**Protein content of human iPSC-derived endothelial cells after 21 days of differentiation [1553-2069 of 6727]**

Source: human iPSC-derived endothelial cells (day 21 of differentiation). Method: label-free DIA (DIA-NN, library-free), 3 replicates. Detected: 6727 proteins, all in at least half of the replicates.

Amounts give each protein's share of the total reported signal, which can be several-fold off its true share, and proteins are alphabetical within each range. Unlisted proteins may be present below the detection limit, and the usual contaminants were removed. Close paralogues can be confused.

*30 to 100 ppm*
  AAK1
  AASDHPPT
  ABCC1
  ABCF1
  ABLIM1
  ACAD9
  ACADM
  ACAT2
  ACOX3
  ACP2
  ADGRL4
  AFAP1
  AFG3L2
  AGRN
  AHNAK2
  AIDA
  AIP
  ALDH16A1
  ALDH4A1
  ALG1
  ALG2
  ALG5
  ALMS1
  AMPD2
  ANGPT2
  ANKFY1
  ANXA3
  APEH
  APP
  ARFGAP1
  ARHGAP17
  ARHGEF1
  ARHGEF7
  ARMCX3
  ARSB
  ATL2
  ATP1A3
  ATP1B1
  ATP5ME
  ATP5MK
  ATP6V1C1
  ATRX
  ATXN2L
  B4GALT1
  BCAM
  BCLAF1
  BCS1L
  BLM
  BMS1
  BPNT1
  BRIX1
  BYSL
  BZW2
  C11orf54
  CAB39
  CASP3
  CAST
  CAV2
  CAVIN3
  CBS
  CBX3
  CCAR1
  CCDC124
  CD9
  CDC42BPB
  CDC42EP1
  CDC5L
  CDC73
  CDH13
  CDK5RAP3
  CDK6
  CDV3
  CELF1
  CEP170
  CERS2
  CHD4
  CHID1
  CHMP5
  CHORDC1
  CHPF
  CLPTM1L
  CMAS
  CNPY2
  COG1
  COL12A1
  COL1A2
  COL6A3
  COPE
  COPS5
  COX20
  CPNE2
  CPSF1
  CPSF6
  CPSF7
  CSNK1D/CSNK1E
  CSTB
  CTPS2
  CTSL
  CUL4B
  CYP51A1
  CYTH3/CYTH1/CYTH2
  DAB2
  DAP3
  DARS2
  DCTD
  DCTN2
  DCTN4
  DDAH1
  DDX19A/DDX19B
  DDX27
  DDX50
  DDX54
  DEK
  DHRS4
  DNAJB1
  DNAJB6
  DNAJC8
  DOCK4
  DPP3
  DPP7
  DPY19L1
  DRG2
  DSG2
  DTD1
  DUT
  DYNC1I2
  DYNC1LI2
  DYNLRB1
  ECI2
  EEA1
  EEF1E1
  EFNB2
  EI24
  EIF2A
  EIF2AK2
  EIF2B3
  EIF4A2
  EIF4E
  ELMOD2
  EMC7
  ENOPH1
  EPHA2
  ERBIN
  EXOC2
  EXOC4
  EXOSC2
  EXOSC4
  EXTL2
  FADS2
  FAHD2B/FAHD2A
  FBN2
  FCGRT
  FDFT1
  FDXR
  FGF2
  FHL1
  FIP1L1
  FKBP11
  FLAD1
  FLOT1
  FLOT2
  FNDC3A
  FTO
  GAPVD1
  GET1
  GFUS
  GGCT
  GIMAP1
  GIMAP4
  GIMAP8
  GIT1
  GJA4
  GMPPB
  GNA14
  GNAI1
  GNL3
  GNPAT
  GOLGA2
  GOLPH3L/GOLPH3
  GPD2
  GPX4
  GRSF1
  GSR
  GSS
  GSTM3
  GTF2E1
  GTF2I
  GTPBP4
  H1-2
  H2AZ1/H2AZ2
  HAS1
  HDHD5
  HEATR3
  HEBP1
  HIGD1A
  HIP1
  HMGA1
  HMGB3
  HPRT1
  HSD17B11
  HSDL1
  HSDL2
  HYAL2
  ICAM2
  IDH3A
  IDH3B
  IDH3G
  IFITM3
  IK
  IPO4
  IPO9
  ISOC1
  ITGB5
  ITPRID2
  IVD
  IWS1
  JPT2
  KPNA1
  KPNA4
  KPNA6
  KRR1
  KRT19
  LACTB
  LAMA1
  LAMB2
  LARP1
  LARP1B/LARP1
  LBR
  LEMD3
  LIG3
  LIMA1
  LIPA
  LMAN2L
  LMCD1
  LNPEP
  LRCH4
  LRPAP1
  LRRC40
  LRRFIP1
  LSM12
  LUM
  LYAR
  LYZ
  MAGOH/MAGOHB
  MAGT1
  MAK16
  MAN2B2
  MANBA
  MAVS
  MBNL1
  MECP2
  METAP1
  MICOS13
  MME
  MMS19
  MMUT
  MOB1B/MOB1A
  MOSPD2
  MRPL1
  MRPL16
  MRPL17
  MRPL19
  MRPL20
  MRPL21
  MRPL22
  MRPL24
  MRPL3
  MRPL44
  MRPL45
  MRPL9
  MRPS21
  MRPS22
  MRPS23
  MRPS27
  MRPS34
  MRPS7
  MSMO1
  MT-ND1
  MT-ND2
  MTREX
  MTX1
  MVB12A
  MYEF2
  MYG1
  MYH3/MYH9/MYH10/…
  MYO3B
  MYO9B
  NAA16/NAA15
  NAE1
  NAGLU
  NCKAP1
  NCOA5
  NDUFA10
  NDUFA8
  NDUFAF2
  NDUFB5
  NDUFS4
  NDUFS7
  NECAP2
  NECTIN2
  NEK7
  NIP7
  NIT2
  NLN
  NMD3
  NME3
  NOC2L
  NOC3L
  NOL6
  NOL9
  NPC2
  NPTN
  NTMT1
  NUCB2
  NUMA1
  NUP133
  NUP37
  NUP50
  NUP58
  NUP62
  NXF1
  OGA
  OGFR
  OPA1
  OS9
  OSBP
  OSBPL9
  PACS1
  PAF1
  PARP4
  PARVA
  PCYOX1L
  PDAP1
  PDCD10
  PDHX
  PEF1
  PES1
  PFAS
  PGM2
  PGRMC1
  PIEZO1
  PIGT
  PIN1
  PIPSL/PSMD4
  PITPNB
  PKN2
  PLOD2
  PMM2
  PMPCA
  PNPLA6
  POLDIP3
  POLR2A
  POLR2B
  POR
  PPFIBP1
  PPIF
  PPIG
  PPP1R10
  PPP1R12A
  PPP2R5C
  PPP3CA
  PPP3CB/PPP3CC/PPP3CA
  PPP4C
  PPP5C
  PRPF6
  PRPSAP2
  PSIP1
  PSMB7
  PSME1
  PSME2
  PSME3
  PTCD3
  PTGR1
  PTK2
  PTK7
  PTPA
  PTPN9
  PTPRJ
  PUS7
  PXN
  Q6ZSR9 (Uncharacterized protein FLJ45252)
  QSOX2
  RAB34
  RAB38/RAB32
  RAB3B
  RAB3GAP1
  RAB3GAP2
  RAB5B
  RAB8B
  RAI14
  RANBP6
  RAP1A
  RAP2B
  RASA1
  RBM14
  RBM25
  RBM4
  RBM8A
  RBMS1
  RCL1
  RFC5
  RFTN1
  RMDN3
  ROCK2
  RPIA
  RPL22L1
  RPL7L1
  RPRD1B
  RPS27L
  RRAGB/RRAGA
  RRM2B
  RRP12
  SAMHD1
  SARNP
  SART1
  SCAMP1
  SCYL1
  SCYL2
  SDCBP
  SEL1L
  SEPTIN8
  SERPINB1
  SERPINE2
  SGPL1
  SLC12A6/SLC12A4
  SLC25A12
  SLC30A7
  SLC33A1
  SLC35B2
  SLC44A2
  SLC7A1
  SMAD3/SMAD2
  SMARCA2/SMARCA4
  SMARCA5
  SMPD1
  SMPD4
  SNAP23
  SNRPC
  SNTB2
  SNW1
  SNX3
  SNX4
  SON
  SORBS3
  SORD
  SPATS2L
  SPTLC1
  SRI
  SRP19
  SRRM1
  STAB1
  STAT3
  STAU1
  STK10
  STUB1
  STX7
  STXBP3
  SUN1
  SUPT5H
  SURF1
  SVIL
  SYMPK
  SYNJ2BP
  TAF15
  TAMM41
  TBRG4
  TCIRG1
  TES
  TFAM
  THOP1
  THRAP3
  THUMPD1
  THYN1
  TIMP3
  TJP1
  TMED1
  TMEM106B
  TMEM126A
  TMEM201
  TMEM205
  TMX2
  TOMM20
  TPP2
  TSFM
  TUBAL3
  TWF1
  TXNDC12
  U2SURP
  UBA6
  UBAP2L
  UBE2E1
  UBE2K
  UBE2Q1
  UBE2R2
  UBFD1
  UBR4
  UNC45A
  UPF1
  UQCR10
  UTP4
  VIRMA
  VPS25
  VPS26C
  VPS45
  VPS4A
  VPS53
  WASH6P
  WASHC4
  WBP11
  WDR18
  WLS
  YARS2
  YIPF3
  YTHDF2
  YWHAH
  ZMPSTE24
  ZNF207